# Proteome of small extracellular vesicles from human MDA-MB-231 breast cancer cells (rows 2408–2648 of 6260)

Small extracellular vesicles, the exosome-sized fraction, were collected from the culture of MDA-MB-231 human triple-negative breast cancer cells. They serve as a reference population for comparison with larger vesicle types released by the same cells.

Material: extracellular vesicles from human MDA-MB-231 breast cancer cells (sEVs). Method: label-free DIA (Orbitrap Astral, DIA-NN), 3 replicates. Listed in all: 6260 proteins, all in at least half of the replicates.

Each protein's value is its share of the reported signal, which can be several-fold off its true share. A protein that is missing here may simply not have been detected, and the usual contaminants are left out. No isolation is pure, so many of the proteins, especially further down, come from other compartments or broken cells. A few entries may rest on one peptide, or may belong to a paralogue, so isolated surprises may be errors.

  TXNDC17 Thioredoxin domain-containing protein 17 — 36 ppm
  MBOAT7 Membrane-bound acylglycerophosphatidylinositol O-acyltransferase MBOAT7 — 36 ppm
  PLK1 Serine/threonine-protein kinase PLK1 — 36 ppm
  CBL E3 ubiquitin-protein ligase CBL — 36 ppm
  TMEM181 Transmembrane protein 181 — 36 ppm
  RASA1 Ras GTPase-activating protein 1 — 36 ppm
  NASP Nuclear autoantigenic sperm protein — 36 ppm
  CDK5 Cyclin-dependent kinase 5 — 36 ppm
  ABCF2 ATP-binding cassette sub-family F member 2 — 35 ppm
  ADISSP Adipose-secreted signaling protein — 35 ppm
  SLC29A3 Equilibrative nucleoside transporter 3 — 35 ppm
  PMVK Phosphomevalonate kinase — 35 ppm
  PGRMC1 Membrane-associated progesterone receptor component 1 — 35 ppm
  SMARCE1 SWI/SNF-related matrix-associated actin-dependent regulator of chromatin subfamily E member 1 — 35 ppm
  YIPF5 Protein YIPF5 — 35 ppm
  NOC4L Nucleolar complex protein 4 homolog — 35 ppm
  UGGT1 UDP-glucose:glycoprotein glucosyltransferase 1 — 35 ppm
  RASA3 Ras GTPase-activating protein 3 — 35 ppm
  RAC2 Ras-related C3 botulinum toxin substrate 2 — 35 ppm
  COPS3 COP9 signalosome complex subunit 3 — 35 ppm
  PNKD Probable thioesterase PNKD — 35 ppm
  EARS2 Nondiscriminating glutamyl-tRNA synthetase EARS2, mitochondrial — 35 ppm
  GLA Alpha-galactosidase A — 35 ppm
  FNTA Protein farnesyltransferase/geranylgeranyltransferase type-1 subunit alpha — 35 ppm
  TES Testin — 35 ppm
  MYH10 Myosin-10 — 35 ppm
  EPB41 Protein 4.1 — 35 ppm
  TGFB2 Transforming growth factor beta-2 proprotein — 35 ppm
  KRAS GTPase KRas — 35 ppm
  WDR11 WD repeat-containing protein 11 — 35 ppm
  TPRA1 Transmembrane protein adipocyte-associated 1 — 35 ppm
  BLVRB Flavin reductase (NADPH) — 35 ppm
  KDM1A Lysine-specific histone demethylase 1A — 35 ppm
  LARS2 Leucine--tRNA ligase, mitochondrial — 35 ppm
  WIPI2 WD repeat domain phosphoinositide-interacting protein 2 — 35 ppm
  MFSD14B Hippocampus abundant transcript-like protein 1 — 35 ppm
  LIPG Endothelial lipase — 35 ppm
  RPS28 Small ribosomal subunit protein eS28 — 35 ppm
  TLR2 Toll-like receptor 2 — 35 ppm
  SLC25A32 Solute carrier family 25 member 32 — 35 ppm, detected in 2 of 3
  TMEM200B Transmembrane protein 200B — 35 ppm
  RSPRY1 RING finger and SPRY domain-containing protein 1 — 35 ppm
  INTS13 Integrator complex subunit 13 — 35 ppm
  TOM1 Target of Myb1 membrane trafficking protein — 35 ppm
  GNS N-acetylglucosamine-6-sulfatase — 35 ppm
  PSPH Phosphoserine phosphatase — 35 ppm
  STING1 Stimulator of interferon genes protein — 35 ppm
  CYB561 Transmembrane ascorbate-dependent reductase CYB561 — 35 ppm
  NBN Nibrin — 35 ppm
  VAMP3 Vesicle-associated membrane protein 3 — 35 ppm
  ROCK1 Rho-associated protein kinase 1 — 35 ppm
  DCAF7 DDB1- and CUL4-associated factor 7 — 35 ppm
  STT3A Dolichyl-diphosphooligosaccharide--protein glycosyltransferase subunit STT3A — 35 ppm
  BABAM2 BRISC and BRCA1-A complex member 2 — 35 ppm
  XPR1 Solute carrier family 53 member 1 — 35 ppm
  SF3A1 Splicing factor 3A subunit 1 — 34 ppm
  SH3GLB1 Endophilin-B1 — 34 ppm
  IFIT2 Interferon-induced protein with tetratricopeptide repeats 2 — 34 ppm
  GPR68 G-protein coupled receptor 68 — 34 ppm
  COL10A1 Collagen alpha-1(X) chain — 34 ppm
  ZFR Zinc finger RNA-binding protein — 34 ppm
  ANKRD28 Serine/threonine-protein phosphatase 6 regulatory ankyrin repeat subunit A — 34 ppm
  OLFML3 Olfactomedin-like protein 3 — 34 ppm
  ANAPC5 Anaphase-promoting complex subunit 5 — 34 ppm
  PDHB Pyruvate dehydrogenase E1 component subunit beta, mitochondrial — 34 ppm
  ATP8B1 Phospholipid-transporting ATPase IC — 34 ppm
  UBA3 NEDD8-activating enzyme E1 catalytic subunit — 34 ppm
  ATP6V1C1 V-type proton ATPase subunit C 1 — 34 ppm
  RBM28 RNA-binding protein 28 — 34 ppm
  CDK7 Cyclin-dependent kinase 7 — 34 ppm
  SNX27 Sorting nexin-27 — 34 ppm
  HTATIP2 Protein HTATIP2 — 34 ppm
  MTAP S-methyl-5'-thioadenosine phosphorylase — 34 ppm
  DNPEP Aspartyl aminopeptidase — 34 ppm
  HTATSF1 17S U2 SnRNP complex component HTATSF1 — 34 ppm
  SPRED1 Sprouty-related, EVH1 domain-containing protein 1 — 34 ppm
  KCTD12 BTB/POZ domain-containing protein KCTD12 — 34 ppm
  ADGRG1 Adhesion G-protein coupled receptor G1 — 34 ppm
  ATP6V1G1 V-type proton ATPase subunit G 1 — 34 ppm
  DENND10P1 Putative DENN domain-containing protein 10 B — 34 ppm
  HSD17B12 Very-long-chain 3-oxoacyl-CoA reductase — 34 ppm
  TMEM9 Proton-transporting V-type ATPase complex assembly regulator TMEM9 — 34 ppm
  NIT1 Deaminated glutathione amidase — 34 ppm
  ECHDC1 Ethylmalonyl-CoA decarboxylase — 34 ppm
  ACBD3 Golgi resident protein GCP60 — 34 ppm
  TGOLN2 Trans-Golgi network integral membrane protein 2 — 34 ppm
  RHOT2 Mitochondrial Rho GTPase 2 — 34 ppm
  ATG16L1 Autophagy-related protein 16-1 — 34 ppm
  NME7 Nucleoside diphosphate kinase homolog 7 — 34 ppm
  ELFN2 Protein phosphatase 1 regulatory subunit 29 — 34 ppm
  MYOM1 Myomesin-1 — 33 ppm
  FIBP Acidic fibroblast growth factor intracellular-binding protein — 33 ppm
  CLMP CXADR-like membrane protein — 33 ppm
  PPIE Peptidyl-prolyl cis-trans isomerase E — 33 ppm
  CHST14 Carbohydrate sulfotransferase 14 — 33 ppm
  CRBN Protein cereblon — 33 ppm
  ROBO4 Roundabout homolog 4 — 33 ppm
  MARK3 MAP/microtubule affinity-regulating kinase 3 — 33 ppm
  AMPD2 AMP deaminase 2 — 33 ppm
  CCM2 Cerebral cavernous malformations 2 protein — 33 ppm
  NLE1 Notchless protein homolog 1 — 33 ppm
  XRCC1 DNA repair protein XRCC1 — 33 ppm
  PPA2 Inorganic pyrophosphatase 2, mitochondrial — 33 ppm
  YIPF3 Protein YIPF3 — 33 ppm
  WDR6 tRNA (34-2'-O)-methyltransferase regulator WDR6 — 33 ppm
  DDX42 ATP-dependent RNA helicase DDX42 — 33 ppm
  ABHD17C Alpha/beta hydrolase domain-containing protein 17C — 33 ppm
  PRDX4 Peroxiredoxin-4 — 33 ppm
  ERH Enhancer of rudimentary homolog — 33 ppm
  DTX2 Probable E3 ubiquitin-protein ligase DTX2 — 33 ppm
  SLC15A3 Solute carrier family 15 member 3 — 33 ppm
  FAS Tumor necrosis factor receptor superfamily member 6 — 33 ppm
  WDR48 WD repeat-containing protein 48 — 33 ppm
  PIK3R2 Phosphatidylinositol 3-kinase regulatory subunit beta — 33 ppm
  PRKACB cAMP-dependent protein kinase catalytic subunit beta — 33 ppm
  ARID1A AT-rich interactive domain-containing protein 1A — 33 ppm
  ABHD10 Palmitoyl-protein thioesterase ABHD10, mitochondrial — 33 ppm
  KCNQ5 Potassium voltage-gated channel subfamily KQT member 5 — 33 ppm
  POLR2C DNA-directed RNA polymerase II subunit RPB3 — 33 ppm
  PDS5B Sister chromatid cohesion protein PDS5 homolog B — 33 ppm
  TMEM185A Transmembrane protein 185A — 33 ppm
  GDI1 Rab GDP dissociation inhibitor alpha — 33 ppm
  DIAPH3 Protein diaphanous homolog 3 — 33 ppm
  RICTOR Rapamycin-insensitive companion of mTOR — 33 ppm
  DIP2A Disco-interacting protein 2 homolog A — 33 ppm
  LUC7L3 Luc7-like protein 3 — 33 ppm
  DBNL Drebrin-like protein — 33 ppm
  ACIN1 Apoptotic chromatin condensation inducer in the nucleus — 33 ppm
  NEO1 Neogenin — 33 ppm
  PAPOLA Poly(A) polymerase alpha — 33 ppm
  RELT Tumor necrosis factor receptor superfamily member 19L — 33 ppm
  NRP2 Neuropilin-2 — 33 ppm
  TOR4A Torsin-4A — 33 ppm
  DHCR7 7-dehydrocholesterol reductase — 33 ppm
  RRAD GTP-binding protein RAD — 33 ppm
  LRP8 Low-density lipoprotein receptor-related protein 8 — 33 ppm
  OSGEP tRNA N6-adenosine threonylcarbamoyltransferase — 33 ppm
  SCPEP1 Retinoid-inducible serine carboxypeptidase — 33 ppm
  TAB1 TGF-beta-activated kinase 1 and MAP3K7-binding protein 1 — 33 ppm
  AURKA Aurora kinase A — 32 ppm
  WDR70 WD repeat-containing protein 70 — 32 ppm
  SPRYD3 SPRY domain-containing protein 3 — 32 ppm
  MINK1 Misshapen-like kinase 1 — 32 ppm
  MLH1 DNA mismatch repair protein Mlh1 — 32 ppm
  TMEM161A Transmembrane protein 161A — 32 ppm
  PRPS1 Ribose-phosphate pyrophosphokinase 1 — 32 ppm
  IVD Isovaleryl-CoA dehydrogenase, mitochondrial — 32 ppm
  RBM14 RNA-binding protein 14 — 32 ppm
  STAMBP STAM-binding protein — 32 ppm
  FAHD2A Oxaloacetate tautomerase FAHD2A, mitochondrial — 32 ppm
  CTNNBL1 Beta-catenin-like protein 1 — 32 ppm
  HEATR1 HEAT repeat-containing protein 1 — 32 ppm
  RNF19A E3 ubiquitin-protein ligase RNF19A — 32 ppm
  NEMF Ribosome quality control complex subunit NEMF — 32 ppm
  SHCBP1 SHC SH2 domain-binding protein 1 — 32 ppm
  ATP10D Phospholipid-transporting ATPase VD — 32 ppm
  PRKAG1 5'-AMP-activated protein kinase subunit gamma-1 — 32 ppm
  SYNJ2 Synaptojanin-2 — 32 ppm
  TOM1L2 TOM1-like protein 2 — 32 ppm
  CYP1B1 Cytochrome P450 1B1 — 32 ppm
  MYDGF Myeloid-derived growth factor — 32 ppm
  NUMA1 Nuclear mitotic apparatus protein 1 — 32 ppm
  AGPAT1 1-acyl-sn-glycerol-3-phosphate acyltransferase alpha — 32 ppm
  DBI Acyl-CoA-binding protein — 32 ppm
  HBEGF Proheparin-binding EGF-like growth factor — 32 ppm
  RANBP2 E3 SUMO-protein ligase RanBP2 — 32 ppm
  NEGR1 Neuronal growth regulator 1 — 32 ppm
  SMU1 WD40 repeat-containing protein SMU1 — 32 ppm
  RAP2A Ras-related protein Rap-2a — 32 ppm
  EIF2AK2 Interferon-induced, double-stranded RNA-activated protein kinase — 32 ppm
  UNC45A Protein unc-45 homolog A — 32 ppm
  AHCTF1 Protein ELYS — 32 ppm
  MED14 Mediator of RNA polymerase II transcription subunit 14 — 32 ppm
  EXOSC5 Exosome complex component RRP46 — 32 ppm
  PNKP Bifunctional polynucleotide phosphatase/kinase — 32 ppm
  SEPTIN6 Septin-6 — 32 ppm
  GPX1 Glutathione peroxidase 1 — 32 ppm
  COG1 Conserved oligomeric Golgi complex subunit 1 — 32 ppm
  SRSF11 Serine/arginine-rich splicing factor 11 — 32 ppm
  NMT2 Glycylpeptide N-tetradecanoyltransferase 2 — 32 ppm
  PCSK9 Proprotein convertase subtilisin/kexin type 9 — 32 ppm
  GPRC5C G-protein coupled receptor family C group 5 member C — 32 ppm
  SWAP70 Switch-associated protein 70 — 32 ppm
  IMUP Immortalization up-regulated protein — 32 ppm
  ADCY9 Adenylate cyclase type 9 — 32 ppm
  RAB29 Ras-related protein Rab-7L1 — 31 ppm
  PRAF2 PRA1 family protein 2 — 31 ppm
  AGTRAP Type-1 angiotensin II receptor-associated protein — 31 ppm
  PKN1 Serine/threonine-protein kinase N1 — 31 ppm
  PROS1 Vitamin K-dependent protein S — 31 ppm
  CAST Calpastatin — 31 ppm
  TLN2 Talin-2 — 31 ppm
  SDK1 Protein sidekick-1 — 31 ppm
  YIPF1 Protein YIPF1 — 31 ppm
  JOSD1 Josephin-1 — 31 ppm
  MOSPD2 Motile sperm domain-containing protein 2 — 31 ppm
  TCERG1 Transcription elongation regulator 1 — 31 ppm
  SUSD6 Sushi domain-containing protein 6 — 31 ppm
  WDR82 WD repeat-containing protein 82 — 31 ppm
  TNS3 Tensin-3 — 31 ppm
  TMEM87B Transmembrane protein 87B — 31 ppm
  PFDN1 Prefoldin subunit 1 — 31 ppm
  ITPRIPL2 Inositol 1,4,5-trisphosphate receptor-interacting protein-like 2 — 31 ppm
  FIS1 Mitochondrial fission 1 protein — 31 ppm
  CPM Carboxypeptidase M — 31 ppm
  SEC11A Signal peptidase complex catalytic subunit SEC11A — 31 ppm
  BCR Breakpoint cluster region protein — 31 ppm
  DNAJC9 DnaJ homolog subfamily C member 9 — 31 ppm
  RPS6KA4 Ribosomal protein S6 kinase alpha-4 — 31 ppm
  MLEC Malectin — 31 ppm
  MPZL2 Myelin protein zero-like protein 2 — 31 ppm
  MYO5C Unconventional myosin-Vc — 31 ppm
  SLC11A2 Natural resistance-associated macrophage protein 2 — 31 ppm
  MAPKAPK3 MAP kinase-activated protein kinase 3 — 31 ppm
  AACS Acetoacetyl-CoA synthetase — 31 ppm
  TMEM230 Transmembrane protein 230 — 31 ppm
  OSBP Oxysterol-binding protein 1 — 31 ppm
  ATG7 Ubiquitin-like modifier-activating enzyme ATG7 — 31 ppm
  LSM2 U6 snRNA-associated Sm-like protein LSm2 — 31 ppm
  SUGT1 Protein SGT1 homolog — 31 ppm
  RNPS1 RNA-binding protein with serine-rich domain 1 — 31 ppm
  TP53RK EKC/KEOPS complex subunit TP53RK — 31 ppm
  RPS19 Small ribosomal subunit protein eS19 — 31 ppm
  IRS2 Insulin receptor substrate 2 — 31 ppm
  P4HA1 Prolyl 4-hydroxylase subunit alpha-1 — 31 ppm
  DHPS Deoxyhypusine synthase — 31 ppm
  NFIC Nuclear factor 1 C-type — 31 ppm
  TCOF1 Treacle protein — 31 ppm
  FBP2 Fructose-1,6-bisphosphatase isozyme 2 — 31 ppm
  LARP1 La-related protein 1 — 31 ppm
  PRKCI Protein kinase C iota type — 31 ppm
  PDLIM1 PDZ and LIM domain protein 1 — 31 ppm
  MCAT Malonyl-CoA-acyl carrier protein transacylase, mitochondrial — 31 ppm
  PFDN4 Prefoldin subunit 4 — 31 ppm
  NUP98 Nuclear pore complex protein Nup98-Nup96 — 31 ppm
  ATP11B Phospholipid-transporting ATPase IF — 31 ppm
  PLBD1 Phospholipase B-like 1 — 31 ppm
  HADHB Trifunctional enzyme subunit beta, mitochondrial — 31 ppm
  RTN3 Reticulon-3 — 31 ppm
  PIK3R4 Phosphoinositide 3-kinase regulatory subunit 4 — 31 ppm
  TANC2 Protein TANC2 — 31 ppm